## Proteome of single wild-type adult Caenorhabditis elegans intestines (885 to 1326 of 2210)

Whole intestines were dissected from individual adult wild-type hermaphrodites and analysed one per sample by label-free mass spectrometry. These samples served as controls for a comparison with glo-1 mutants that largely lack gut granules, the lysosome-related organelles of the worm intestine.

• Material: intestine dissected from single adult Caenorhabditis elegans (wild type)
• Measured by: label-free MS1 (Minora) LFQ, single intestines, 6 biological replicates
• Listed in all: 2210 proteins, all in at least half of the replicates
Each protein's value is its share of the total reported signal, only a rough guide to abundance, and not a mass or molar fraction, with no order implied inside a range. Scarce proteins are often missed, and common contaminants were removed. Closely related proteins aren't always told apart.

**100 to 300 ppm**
act-2 (Actin-2) [P10984]; adah-1 (A_deaminase domain-containing protein) [H2KYI5]; adh-5 (Alcohol dehydrogenase class-3) [Q17335]; ahsa-1 (Aha1_N domain-containing protein) [Q93168]; aprt-1 (Adenine phosphoribosyltransferase) [P91455]; arp-1 (Actin-Related Proteins) [Q9NA98]; B0395.3 (Carn_acyltransf domain-containing protein) [Q17499]; C05D11.1 (Uncharacterized protein C05D11.1) [P48053]; C29F3.7 (CUB_2 domain-containing protein) [O17616]; C49A9.9 (FHA domain-containing protein) [Q9BKP7]; ccdc-47 (PAT complex subunit CCDC47) [Q23382]; clec-65 (C-type LECtin) [O45443]; cuc-1 (Copper chaperone) [G5EE41]; dhs-18 (DeHydrogenases, Short chain) [Q18639]; dpt-1 (Dipeptidyl peptidase 3) [G5ECW7]; eif-3.K (Eukaryotic translation initiation factor 3 subunit K) [Q9XUP3]; erp-44.1 (Thioredoxin domain-containing protein) [Q304D5]; F49C12.11 (Translation machinery-associated protein 7 homolog) [Q20588]; lam-1 (LAMinin related. See also lmb) [O44565].
letm-1 (LETM1 (Leucine zipper, EF-hand, TransMembrane mitochondrial protein) homolog) [Q9XVM0]; lpd-9 (LiPid Depleted) [Q22641]; misc-1 (Mitochondrial 2-oxoglutarate/malate carrier protein) [P90992]; mlc-5 (Myosin-2 essential light chain) [Q9XVI9]; npp-9 (Nuclear Pore complex Protein) [Q86G90]; nst-1 (Guanine nucleotide-binding protein-like 3 homolog) [Q21086]; nuo-3 (NADH Ubiquinone Oxidoreductase) [O18236]; pas-2 (Proteasome subunit alpha type-2) [Q27488]; prx-11 (PeRoXisome assembly factor) [O62103]; rab-35 (RAB family) [Q9U2C3]; rbm-3.1 (RRM domain-containing protein) [O45712]; rhr-1 (Ammonium_transp domain-containing protein) [Q22947]; smo-1 (Small ubiquitin-related modifier) [P55853]; usp-5 (Ubiquitin carboxyl-terminal hydrolase) [A0A8D9I6U5]; vbh-1 (RNA helicase) [Q65XX1].

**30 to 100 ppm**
abcf-3 (ABC transporter, class F) [Q20306]; abhd-3.1 (Hydrolase_4 domain-containing protein) [Q9U1Z6]; acbp-3 (Acyl-CoA-binding protein homolog 3) [Q20507]; acs-11 (Fatty Acid CoA Synthetase family) [Q20264]; acs-7 (Acyl-CoA synthetase 7) [Q17577]; agxt-1 (Alanine--glyoxylate aminotransferase) [Q94055]; akap-1 (KH domain-containing protein akap-1) [Q09285]; alg-1 (Protein argonaute) [G5EES3].
alh-7 (Aldedh domain-containing protein) [O02266]; alh-9 (Putative aldehyde dehydrogenase family 7 member A1 homolog) [P46562]; amt-4 (Ammonium transporter) [Q17663]; aqp-4 (AQuaPorin or aquaglyceroporin related) [G5EEK0]; arl-1 (ADP-ribosylation factor-like protein 1) [Q20758]; arl-8 (ADP-ribosylation factor-like protein 8B) [G5EDC6]; arx-1 (Actin-related protein 3) [Q9N4I0]; arx-2 (Actin-related protein 2) [P53489].
arx-4 (Probable actin-related protein 2/3 complex subunit 2) [Q8WTM6]; asb-1 (ATP synthase F(0) complex subunit B1, mitochondrial) [Q20053]; asp-12 (Peptidase A1 domain-containing protein) [O01531]; asp-14 (Peptidase A1 domain-containing protein) [Q94271]; ath-1 (palmitoyl-protein hydrolase) [A0A061ACY0]; atx-2 (Ataxin-2 homolog) [G5ED29]; B0035.13 (Lipase_3 domain-containing protein) [Q17437]; B0272.4 (Uncharacterized protein B0272.4) [P41942].
baf-1 (Barrier-to-autointegration factor 1) [Q03565]; bbln-1 (Bublin coiled-coil protein) [Q18012]; C02D5.4 (Glutathione S-transferase omega) [D7SFI3]; C06H5.6 (MFS domain-containing protein) [G5EDA7]; C08F8.9 (Uncharacterized protein) [Q7YX96]; C11D2.7 (PUA domain-containing protein) [Q8MXH7]; C17C3.1 (Acyl-coenzyme A thioesterase 8) [Q9BIA9]; C17H12.8 (CUB_2 domain-containing protein) [O45078].
C18A11.3 (DUF4309 domain-containing protein) [Q18068]; C23H5.8 (Reelin domain-containing protein) [H2KYX9]; C27H6.8 (MYG1 protein C27H6.8) [O17606]; C29F7.3 (UMP-CMP kinase 1) [O17622]; C29H12.2 (TPT domain-containing protein) [Q18315]; C31H5.6 (BAAT/acyl-CoA thioester hydrolase protein) [B3WFZ3]; C32D5.8 (Thioredoxin domain-containing protein) [Q65ZJ7]; C35D10.1 (ER membrane protein complex subunit 7 homolog) [Q8WQG1].
C37C3.2 (Eukaryotic translation initiation factor 5) [Q22918]; C39H7.4 (MARVEL domain-containing protein) [Q18550]; C43E11.9 (60S ribosome subunit biogenesis protein NIP7 homolog) [P91154]; C49A9.5 (Uncharacterized protein) [O44151]; C49C8.5 (Fibrinogen C-terminal domain-containing protein) [Q18705]; C50F4.1 (CHK domain-containing protein) [Q18739]; C52B11.5 (NF-kappa-B inhibitor-interacting Ras-like protein 1) [Q18773]; cap-1 (F-actin-capping protein subunit alpha) [P34685].
cap-2 (F-actin-capping protein subunit beta) [P34686]; cars-1 (cysteine--tRNA ligase) [O76618]; ccg-1 (Conserved Cysteine/Glycine domain protein) [Q9NA39]; cdc-42 (Cell division control protein 42 homolog) [Q05062]; cdkr-3 (CDK5RAP3 protein homolog) [Q9U2Y2]; cdr-2 (CaDmium Responsive) [G5ECX9]; cdr-4 (CaDmium Responsive) [G5EDZ7]; CELE_F10C1.9 (Lamin) [A0A078BPH9].
CELE_F10E7.5 (Ribosome assembly factor mrt4) [Q19302]; CELE_F13G3.10 (HYPK_UBA domain-containing protein) [G5ECC1]; CELE_F19C7.2 (Serine protease K12H4.7) [Q19589]; CELE_F20G2.2 (DeHydrogenases, Short chain) [Q93545]; CELE_F22E5.1 (Uncharacterized protein) [O16719]; CELE_F25H2.4 (MPN domain-containing protein) [Q93568]; CELE_F28B3.10 (Chloride channel protein CLC-d) [Q95R11]; CELE_F32D8.12 (FAD-binding PCMH-type domain-containing protein) [Q8I4K2].
CELE_F38A5.2 (TraB domain-containing protein) [H2KZA2]; CELE_F38B6.4 (Trifunctional purine biosynthetic protein adenosine-3) [Q20143]; CELE_F42A10.7 (MD-2-related lipid-recognition domain-containing protein) [Q20312]; CELE_F44E7.9 (Rab5-interacting protein) [O16254]; CELE_F45D11.14 (AAA domain-containing protein) [Q9N5T2]; CELE_F46C5.9 (WD_REPEATS_REGION domain-containing protein) [G5EFD7]; CELE_F48E8.3 (FAD_binding_2 domain-containing protein) [Q09567]; CELE_F49C12.7 (CHK domain-containing protein) [Q27GQ6].
CELE_F56A11.5 (MOSC domain-containing protein) [U4PC34]; CELE_F56D5.6 (FK506-binding protein 5-like) [Q20881]; CELE_F57C2.5 (Adipocyte plasma membrane-associated protein) [O62265]; CELE_F58F9.3 (Restriction endonuclease) [Q20990]; CELE_H34I24.2 (CUB domain-containing protein) [O76672]; CELE_K04C2.2 (DNA polymerase V) [Q21210]; CELE_K11H12.4 (CUB_2 domain-containing protein) [P91369]; CELE_M28.10 (Flo11 domain-containing protein) [Q8I116].
CELE_R07E5.7 (Uncharacterized protein) [Q21821]; CELE_R09F10.1 (Papain family cysteine protease) [Q23030]; CELE_R148.3 (DUF4476 domain-containing protein) [Q8ITY8]; CELE_R166.2 (Cleft lip and palate transmembrane protein 1 homolog) [Q22003]; CELE_R186.3 (Signal recognition particle receptor subunit beta) [Q22013]; CELE_R31.2 (ANK_REP_REGION domain-containing protein) [Q22015]; CELE_R53.5 (Peroxiredoxin-like 2 activated in M-CSF stimulated monocytes) [Q22020]; CELE_T01D3.6 (IgGFc-binding protein-like) [G5EDT4].
CELE_T02D1.8 (DUF4440 domain-containing protein) [G5ECA7]; CELE_T04F3.4 (EF-hand domain-containing protein) [Q22159]; CELE_T05C3.6 (PLD phosphodiesterase domain-containing protein) [H2KZ05]; CELE_T07D3.9 (HotDog ACOT-type domain-containing protein) [O16725]; CELE_T13F3.6 (DUF19 domain-containing protein) [O18089]; CELE_T15B7.1 (Fibrinogen C-terminal domain-containing protein) [Q5ZR75]; CELE_T19D12.1 (VWFA domain-containing protein) [Q22579]; CELE_T21C9.6 (Phosphoenolpyruvate synthase) [Q22649].
CELE_T24C12.3 (PfkB domain-containing protein) [Q22721]; CELE_T24H7.9 (GyrI-like domain-containing protein) [Q7JPE4]; CELE_T28C6.7 (Kinesin motor domain-containing protein) [X5M5W2]; CELE_T28F3.8 (EGF-like domain-containing protein) [Q9XUC0]; CELE_VF13D12L.3 (Malate dehydrogenase) [G5EDW8]; CELE_W04B5.3 (Galectin domain-containing protein) [H2KZL0]; CELE_W04C9.2 (MICOS complex subunit MIC13) [Q9TZE0]; CELE_W04G3.5 (Pribosyltran_N domain-containing protein) [Q23166].
CELE_Y105C5B.15 (Purple acid phosphatase) [Q9U309]; CELE_Y116A8C.27 (ATP synthase mitochondrial F1 complex assembly factor 2) [Q9U2U3]; CELE_Y11D7A.10 (NADH dehydrogenase [ubiquinone] 1 alpha subcomplex subunit 4) [Q9U2R7]; CELE_Y25C1A.13 (Delta(3,5)-Delta(2,4)-dienoyl-CoA isomerase, mitochondrial) [Q9TYL2]; CELE_Y39G8B.1 (Aldo_ket_red domain-containing protein) [Q9NAI5]; CELE_Y46D2A.2 (CUB_2 domain-containing protein) [Q9N4X1]; CELE_Y47G6A.18 (Golgi phosphoprotein 3 homolog sauron) [Q9N3S8]; CELE_Y48C3A.3 (Failed axon connections homolog) [Q9NAG5].
CELE_Y48G8AL.13 (TLC domain-containing protein) [Q9BL09]; CELE_Y49E10.18 (Lipase_3 domain-containing protein) [Q9XTU3]; CELE_Y50D4B.4 (PAW domain-containing protein) [A0A0K3ASH9]; CELE_Y53F4B.18 (Amidase domain-containing protein) [Q9NAB7]; CELE_Y53G8AR.6 (SAP domain-containing protein) [Q9N3G0]; CELE_Y54G2A.45 (Lipase_3 domain-containing protein) [Q4R165]; CELE_Y55F3AR.2 (Thioredoxin domain-containing protein) [Q9N357]; CELE_Y71G12B.10 (hydroxymethylglutaryl-CoA lyase) [Q95XN1].
CELE_Y73B6BL.31 (TPT domain-containing protein) [Q95XC7]; CELE_Y82E9BR.14 (GLTP domain-containing protein) [Q9BKS2]; CELE_Y87G2A.2 (Acyl-coenzyme A thioesterase 8) [Q9U1Q5]; CELE_Y94H6A.10 (Ulp1 protease family, C-terminal catalytic domain containing protein) [Q75MI6]; CELE_ZK1320.9 (Acetyl-CoA hydrolase) [Q09657]; CELE_ZK550.3 (Peptidase_M3 domain-containing protein) [O62512]; CELE_ZK829.7 (PKS_ER domain-containing protein) [Q23624]; CELE_ZK899.2 (Acyltransferase 3 domain-containing protein) [Q23660].
cey-3 (CSD domain-containing protein) [P91398]; cgr-1 (CRAL/TRIO and GOLD domain suppressor of activated Ras) [Q22824]; clec-209 (C-type lectin domain-containing protein) [G5EBG4]; clec-41 (C-type LECtin) [P90732]; clec-83 (C-type lectin domain-containing protein) [Q9N3B9]; clec-84 (C-type lectin domain-containing protein) [Q8WTL2]; cmd-1 (Calmodulin) [O16305]; coq-5 (2-methoxy-6-polyprenyl-1,4-benzoquinol methylase, mitochondrial) [P34666].
cpn-3 (Calponin-homology (CH) domain-containing protein) [O01542]; cpt-5 (Carn_acyltransf domain-containing protein) [G5EG54]; cth-2 (Putative cystathionine gamma-lyase 2) [P55216]; ctl-1 (Catalase-2) [O61235]; cyp-35a3 (CYtochrome P450 family) [Q9N5I1]; cyp-37a1 (CYtochrome P450 family) [Q9XVA6]; cysl-3 (Cysteine synthase 3) [O01592]; dad-1 (Dolichyl-diphosphooligosaccharide--protein glycosyltransferase subunit dad-1) [P52872].
daf-36 (Cholesterol 7-desaturase) [Q17938]; dao-5 (Nucleolar protein dao-5) [Q9XVS4]; ddo-2 (D-aspartate oxidase 2) [Q19564]; decr-1.3 (Probable 2,4-dienoyl-CoA reductase 3 [(3E)-enoyl-CoA-producing]) [Q22230]; dhcr-24 (Delta(24)-sterol reductase homolog dhcr-24) [O17397]; dhs-12 (DeHydrogenases, Short chain) [G5EG13]; dhs-14 (DeHydrogenases, Short chain) [Q9N5G3]; dhs-22 (DeHydrogenases, Short chain) [Q9XVS9].
dhs-24 (DeHydrogenases, Short chain) [Q9U1Y6]; dhs-30 (Rhodanese domain-containing protein) [Q65ZI3]; did-2 (Doa4-Independent Degradation, homologous to yeast Did2) [Q9TXI3]; djr-1.1 (Glutathione-independent glyoxalase DJR-1.1) [P90994]; dlat-2 (2-oxoacid_dh domain-containing protein) [O45279]; dlc-1 (Dynein light chain 1, cytoplasmic) [Q22799]; dli-1 (Dynein light intermediate chain) [G5ED34]; dnc-2 (Probable dynactin subunit 2) [Q09248].
dnj-13 (J domain-containing protein) [Q20774]; dnj-19 (DNaJ domain (Prokaryotic heat shock protein)) [O16303]; dpf-4 (Peptidase_S9 domain-containing protein) [Q19086]; dpf-5 (acylaminoacyl-peptidase) [Q9TYX1]; dpy-11 (Thioredoxin domain-containing protein) [G5EC91]; dpy-30 (Dosage compensation protein dpy-30) [Q10661]; drr-2 (RRM domain-containing protein) [O45781]; dss-1 (Probable 26S proteasome complex subunit dss-1) [Q95Y72].
dyn-1 (Dynamin) [P39055]; ech-2 (Enoyl-CoA Hydratase) [D1MN80]; ech-8 (Enoyl-CoA Hydratase) [O17761]; egl-4 (cGMP-dependent protein kinase egl-4) [O76360]; eif-1.a (Eukaryotic translation initiation factor 4C) [Q9TXU7]; eif-2beta (Eukaryotic translation initiation factor 2 subunit 2) [Q21230]; eif-3.F (Eukaryotic translation initiation factor 3 subunit F) [Q18967]; eif-6 (Eukaryotic translation initiation factor 6) [O62106].
elb-1 (ELongin B) [G5ECR7]; elo-3 (Putative fatty acid elongase 3) [P49191]; emc-2 (ER membrane protein complex subunit 2) [O76630]; ent-1 (Equilibrative Nucleoside Transporter) [G5EDJ3]; ent-2 (Equilibrative Nucleoside Transporter) [Q93871]; epg-3 (Ectopic P granules protein 3) [Q9XWU8]; ept-1 (EthanolaminePhosphoTransferase 1 homolog) [O44732]; F13E6.1 (Uncharacterized protein F13E6.1) [P55326].
F26H9.5 (Probable phosphoserine aminotransferase) [P91856]; F27D4.4 (Zinc finger CCCH domain-containing protein 15 homolog) [Q93618]; F35C8.5 (Cholesterol 25-hydroxylase-like protein) [Q20027]; F40A3.3 (Phosphatidylethanolamine-binding protein homolog F40A3.3) [O16264]; F45G2.8 (Mitochondrial import inner membrane translocase subunit tim-16) [O62250]; F52B11.2 (Probable phosphomannomutase) [Q9XUE6]; F54A3.5 (MICOS complex subunit Mic10) [Q9N4K0]; faah-3 (Amidase domain-containing protein) [O45089].
faah-4 (Monoglyceride lipase faah-4) [Q9U217]; famh-136 (FAM161 homolog famh-136) [P30629]; fce-1 (CAAX prenyl protease 1 homolog) [Q9XVE5]; fitm-2 (Acyl-coenzyme A diphosphatase FITM2) [Q5CZ37]; fln-1 (Calponin-homology (CH) domain-containing protein) [U4PBJ9]; fpn-1.1 (Solute carrier family 40 member) [Q8IA95]; fubl-2 (K Homology domain-containing protein) [Q23487]; gba-4 (Putative glucosylceramidase 4) [Q9UB00].
gfat-1 (glutamine--fructose-6-phosphate transaminase (isomerizing)) [Q19130]; gfat-2 (glutamine--fructose-6-phosphate transaminase (isomerizing)) [Q19699]; glh-1 (ATP-dependent RNA helicase glh-1) [P34689]; glrx-10 (Glutaredoxin-1) [Q9N456]; glrx-3 (Glutaredoxin 3) [H2KZJ5]; glrx-5 (Glutaredoxin domain-containing protein) [Q9XTU9]; gly-4 (Polypeptide N-acetylgalactosaminyltransferase 4) [Q8I136]; gly-5 (Polypeptide N-acetylgalactosaminyltransferase 5) [Q95ZJ1].
gmps-1 (Probable GMP synthase [glutamine-hydrolyzing]) [Q09580]; goa-1 (Guanine nucleotide-binding protein G(o) subunit alpha) [P51875]; gop-3 (SAM50-like protein gop-3) [P46576]; gpb-1 (Guanine nucleotide-binding protein subunit beta-1) [P17343]; gpc-2 (G protein gamma domain-containing protein) [G5ECT6]; gsk-3 (Glycogen synthase kinase-3) [Q9U2Q9]; gst-10 (Glutathione S-transferase P 10) [Q9N4X8]; gst-26 (Glutathione S-Transferase) [Q9NAB4].
gstk-1 (Glutathione S-transferase kappa 1) [Q09652]; guk-1 (guanylate kinase) [P91425]; hacd-1 (Hydroxy-Acyl-CoA Dehydrogenase) [O44608]; hgo-1 (Homogentisate 1,2-dioxygenase) [Q9Y041]; hint-1 (Histidine triad nucleotide-binding protein 1) [P53795]; hipr-1 (Huntington interacting protein related 1) [Q02328]; hmg-1.1 (HMG box domain-containing protein) [G5EFV4]; hmt-1 (Heavy metal tolerance factor 1) [G5EFD4].
hpo-29 (N-alpha-acetyltransferase 16, NatA auxiliary subunit) [Q8WTL6]; hrpa-1 (Heterogeneous nuclear ribonucleoprotein A1) [Q22037]; hsp-12.2 (Heat shock protein Hsp-12.2) [P34328]; hsp-17 (SHSP domain-containing protein) [Q20660]; hsp-25 (SHSP domain-containing protein) [Q17849]; hsp-75 (HATPase_c domain-containing protein) [Q2L6Y6]; hum-4 (Heavy chain, Unconventional Myosin) [Q20456]; hum-8 (Myosin motor domain-containing protein) [U4PBY2].
ife-2 (Eukaryotic translation initiation factor 4E-2) [Q21693]; ile-2 (L-type lectin-like domain-containing protein) [Q22170]; ima-2 (Importin subunit alpha-2) [P91276]; ima-3 (Importin subunit alpha-3) [Q19969]; inx-16 (Innexin-16) [O61787]; ipla-1 (Intracellular phospholipase A1) [G5EEM9]; K05C4.2 (Protein jagunal homolog) [Q9XUU9]; K12H4.5 (Uncharacterized protein K12H4.5) [P34526].
lbp-5 (Fatty acid-binding protein homolog 5) [O01814]; lea-1 (Plant Late Embryo Abundant (LEA) related) [H2FLL1]; lec-12 (Galectin) [Q5ZR27]; let-60 (Ras protein let-60) [P22981]; let-92 (Serine/threonine-protein phosphatase 2A catalytic subunit) [G5EGK8]; lin-53 (Probable histone-binding protein lin-53) [P90916]; lmtr-2 (Ragulator complex protein LAMTOR2 homolog) [Q9N2U6]; mag-1 (Protein mago nashi homolog) [P49029].
map-2 (Methionine aminopeptidase 2) [H1UBK1]; math-33 (Ubiquitin carboxyl-terminal hydrolase 7) [Q7JKC3]; mbf-1 (HTH cro/C1-type domain-containing protein) [Q9XTV4]; mboa-3 (Lysophospholipid acyltransferase) [G5EC53]; mboa-6 (Lysophospholipid acyltransferase 5) [O01925]; mct-4 (MFS_4 domain-containing protein) [H2L0E6]; mct-6 (MFS domain-containing protein) [O17328]; mek-5 (KH domain-containing protein) [Q8MXD9].
mev-1 (Succinate dehydrogenase cytochrome b560 subunit, mitochondrial) [P41956]; mig-6 (Papilin) [O76840]; mma-1 (Leucine-rich PPR motif-containing protein, mitochondrial) [Q17974]; mogs-1 (Mannosyl-oligosaccharide glucosidase) [Q19426]; mpc-2 (Probable mitochondrial pyruvate carrier 2) [O01578]; mpdu-1 (Mannose-P-dolichol utilization defect 1 protein homolog) [Q20157]; mrpl-12 (Mitochondrial Ribosomal Protein, Large) [O18180]; mrpl-44 (Large ribosomal subunit protein mL44) [P34384].
mrps-27 (Ig-like domain-containing protein) [G5ECC9]; mrps-28 (Mitochondrial Ribosomal Protein, Small) [Q9XWP0]; msi-1 (RNA-binding protein Musashi homolog 1) [G5EFS2]; msp-78 (Major sperm protein 78) [Q94053]; mthf-1 (Probable methylenetetrahydrofolate reductase (NADPH)) [Q17693]; mtss-1 (Single-stranded DNA-binding protein, mitochondrial) [P34496]; mvk-1 (MeValonate Kinase) [A0A8S4QB65]; ndab-2 (Acyl carrier protein) [Q20122].
ndub-2 (Probable NADH dehydrogenase [ubiquinone] 1 beta subcomplex subunit 2, mitochondrial) [Q20412]; nduf-5 (NADH dehydrogenase [ubiquinone] iron-sulfur protein 5) [Q9N3D9]; nduo-1 (NADH-ubiquinone oxidoreductase chain 1) [P24887]; nduo-5 (NADH-ubiquinone oxidoreductase chain 5) [P24896]; ndus-8 (Probable NADH dehydrogenase [ubiquinone] iron-sulfur protein 8, mitochondrial) [Q22619]; nduv-3 (NADH dehydrogenase [ubiquinone] flavoprotein 3, mitochondrial) [Q95XG6]; ned-8 (Ubiquitin-like protein NEDD8) [Q93725]; nfs-1 (cysteine desulfurase) [O61741].
nifk-1 (RRM domain-containing protein) [Q22135]; nkat-3 (Aminotran_1_2 domain-containing protein) [Q8MP09]; nlp-40 (Neuropeptide-like peptides nlp-40) [Q9N4D8]; nola-3 (Putative H/ACA ribonucleoprotein complex subunit 3) [Q9XVR8]; nova-1 (KH domain-containing protein) [A0A4V0ILI5]; npp-25 (Transmembrane protein 33 homolog) [Q9XWV0]; nsf-1 (Vesicle-fusing ATPase) [Q94392]; nsun-1 (26S rRNA (cytosine-C(5))-methyltransferase nsun-1) [Q9TYV5].
nsun-2 (tRNA (cytosine(34)-C(5))-methyltransferase) [Q9BL15]; nucb-1 (NUCleoBindin homolog) [Q8MQ51]; odr-4 (Odorant response abnormal protein 4) [Q8I7F8]; oxy-5 (Uncharacterized protein) [A7DT45]; pbs-3 (Proteasome subunit beta type-3) [Q23237]; pbs-5 (Proteasome subunit pbs-5) [Q9XUV0]; pcn-1 (Proliferating cell nuclear antigen) [O02115]; pfd-2 (Prefoldin subunit 2) [Q9N5M2].
pfd-3 (Probable prefoldin subunit 3) [O18054]; pfd-5 (Probable prefoldin subunit 5) [Q21993]; pfd-6 (Probable prefoldin subunit 6) [P52554]; pfkb-1.1 (6PF2K domain-containing protein) [Q9N590]; pfn-2 (Profilin-2) [Q20025]; pgam-5 (Serine/threonine-protein phosphatase Pgam5, mitochondrial) [Q09422]; pgp-1 (Multidrug resistance protein pgp-1) [P34712]; pgp-6 (p-GlycoProtein related) [Q22656].
pgp-9 (p-GlycoProtein related) [G5EG58]; pho-11 (Putative acid phosphatase 11) [Q09451]; plst-1 (PLaSTin (Actin bundling protein) homolog) [U4PMA7]; pmp-4 (Peroxisomal Membrane Protein related) [O45730]; ppm-1.A (Protein phosphatase ppm-1.A) [Q19775]; ppm-1.G (Protein phosphatase ppm-1.G) [P49595]; ppm-2 (Probable protein phosphatase 2C T23F11.1) [P49596]; praf-3 (PRA1 family protein) [H2KZJ7].
prp-19 (Pre-mRNA-processing factor 19) [Q10051]; prx-14 (Peroxisomal membrane protein PEX14) [Q93930]; prx-3 (Peroxisomal assembly protein PEX3) [Q18028]; ptr-24 (SSD domain-containing protein) [B6VQ56]; pud-4 (PUD1_2 domain-containing protein) [M1ZJ62]; puf-12 (Pumilio domain-containing protein 12) [Q09622]; R07B1.3 (Uncharacterized protein R07B1.3) [Q09606]; R102.4 (Uncharacterized protein R102.4) [Q21890].
R12E2.11 (Orotate phosphoribosyltransferase) [O61790]; raga-1 (RAs-related GTP-binding protein A) [Q22743]; ran-3 (Regulator of chromosome condensation) [Q18211]; ran-4 (Probable nuclear transport factor 2) [Q21735]; rhi-1 (Probable rho GDP-dissociation inhibitor) [Q20496]; rnp-4 (RNA-binding protein rnp-4) [Q21832]; romo-1 (Reactive oxygen species modulator 1) [Q93511]; rpb-8 (Probable DNA-directed RNA polymerases I, II, and III subunit RPABC3) [Q19826].
rpia-1 (Probable-ribose 5-phosphate isomerase) [P41994]; rpn-10 (26S proteasome non-ATPase regulatory subunit 4) [O61742]; rpn-13 (Proteasomal ubiquitin receptor ADRM1 homolog) [Q09289]; rrsr-1 (Ribosome biogenesis regulatory protein homolog) [Q9XVT0]; rsp-2 (Probable splicing factor, arginine/serine-rich 2) [Q23120]; rsp-6 (Probable splicing factor, arginine/serine-rich 6) [Q18409]; sams-3 (Probable S-adenosylmethionine synthase 3) [P50305]; scav-4 (SCAVenger receptor (CD36 family) related) [Q19344].
scb-1 (MRG domain-containing protein) [O45625]; scpl-4 (Mitochondrial import inner membrane translocase subunit TIM50) [Q22647]; sec-22 (Yeast SEC homolog) [Q94241]; sel-1 (S5 DRBM domain-containing protein) [G5EFG0]; sfxn-1.5 (Sidoreflexin) [Q22161]; skr-1 (Skp1-related protein) [G5ECU1]; skr-3 (Skp1-related protein) [G5EE67]; slc-36.2 (Aa_trans domain-containing protein) [G4SQY7].
smap-1 (Arf-GAP domain-containing protein) [O18181]; snap-1 (SNAP (Soluble NSF Attachment Protein) homolog) [Q18921]; snr-1 (Small nuclear ribonucleoprotein Sm D3) [Q17348]; snr-3 (Probable small nuclear ribonucleoprotein Sm D1) [Q10013]; snr-4 (Probable small nuclear ribonucleoprotein Sm D2) [Q18786]; snr-7 (Probable small nuclear ribonucleoprotein G) [Q9N4G9]; snx-1 (PX domain-containing protein) [Q9GYJ9]; snx-3 (PX domain-containing protein) [Q9XW41].
sqv-4 (UDP-glucose 6-dehydrogenase) [Q19905]; srdh-1 (threonine ammonia-lyase) [Q21080]; strl-1 (Steroidogenic acute regulatory-like protein 1) [O17883]; T28D9.1 (Uncharacterized protein T28D9.1) [Q10020]; tag-123 (Transmembrane 9 superfamily member) [O17388]; tag-335 (Mannose-1-phosphate guanylyltransferase catalytic subunit beta) [A3QMC8]; tba-1 (Tubulin alpha chain) [H2L2E8]; tiar-1 (Cytotoxic granule-associated RNA binding protein tiar-1) [Q95QV8].
timm-23 (Translocase, Inner Mitochondrial Membrane) [Q9XVQ2]; tin-44 (Probable mitochondrial import inner membrane translocase subunit tin-44) [O02161]; tmem-120 (TMEM (Human TransMEMbrane protein) homolog) [O76687]; tomm-20 (Mitochondrial import receptor subunit TOM20 homolog) [Q19766]; tomm-22 (Mitochondrial import receptor subunit TOM22 homolog) [O17287]; tre-3 (Trehalase) [F5GUD3]; ttr-41 (TransThyretin-Related family domain) [Q86NH9]; ttr-45 (TransThyretin-Related family domain) [Q2EEM8].
ttr-48 (TransThyretin-Related family domain) [Q23378]; ttr-51 (TransThyretin-Related family domain) [O62289]; ttx-7 (Inositol monophosphatase ttx-7) [Q19420]; txdc-17 (Thioredoxin domain-containing protein 17) [Q9BL27]; txl-1 (ThioredoXin-Like) [G5EES9]; uaf-1 (Splicing factor U2AF 65 kDa subunit) [P90978]; uba-5 (Ubiquitin-like modifier-activating enzyme 5) [P91430]; ubc-13 (Ubiquitin-conjugating enzyme E2 13) [Q95XX0].
ubc-18 (Ubiquitin-conjugating enzyme E2 ubc-18) [Q21633]; ubc-20 (E2 ubiquitin-conjugating enzyme) [Q9TZ69]; ubh-4 (Ubiquitin carboxyl-terminal hydrolase ubh-4) [Q09444]; ubql-1 (Ubiquilin) [G5EFF7]; ubxn-1 (UBX domain-containing protein 1) [Q9TXH9]; uev-1 (Ubiquitin-conjugating enzyme E2 variant 1) [O45495]; ufl-1 (E3 UFM1-protein ligase 1 homolog) [Q17750]; ufm-1 (Ubiquitin-fold modifier 1) [P34661].
ugt-12 (glucuronosyltransferase) [O01614]; ugt-29 (glucuronosyltransferase) [H2L0C9]; ugt-49 (UDP-glucuronosyltransferase) [Q17399]; ugt-50 (Putative UDP-glucuronosyltransferase ugt-50) [Q22295]; unc-116 (Kinesin heavy chain) [P34540]; unc-32 (V-type proton ATPase 116 kDa subunit a 1) [P30628]; vha-20 (Vacuolar H ATPase) [Q9XTY9]; vha-4 (V-type proton ATPase 21 kDa proteolipid subunit c'') [G5EDB8].
vps-32.1 (Related to yeast Vacuolar Protein Sorting factor) [Q18886]; W09H1.5 (Enoyl-[acyl-carrier-protein] reductase, mitochondrial) [O45903]; wah-1 (Worm AIF (Apoptosis inducing factor) Homolog) [Q9U229]; wars-1 (tryptophan--tRNA ligase) [G5EDY2]; wdr-4 (tRNA (guanine-N(7)-)-methyltransferase non-catalytic subunit) [Q23232]; Y39B6A.33 (Ribosome biogenesis protein NOP53) [Q9NEU5]; Y48A6B.3 (Putative H/ACA ribonucleoprotein complex subunit 2-like protein) [Q9XXD4]; Y57G11C.3 (Putative 6-phosphogluconolactonase) [O18229].
Y92H12BR.3 (Uncharacterized protein Y92H12BR.3) [Q9BPN8]; yars-1 (Tyrosine--tRNA ligase) [G5ED95]; zig-11 (Ig-like domain-containing protein) [Q9BPN5]; zig-9 (Ig-like domain-containing protein) [Q95Y79]; ZK1307.1 (Uncharacterized protein ZK1307.1) [Q09359]; ZK1320.3 (Uncharacterized protein ZK1320.3) [Q09365]; ZK673.2 (Probable adenylate kinase isoenzyme ZK673.2) [Q09629]; ztf-7 (Zinc finger protein ztf-7) [Q20448].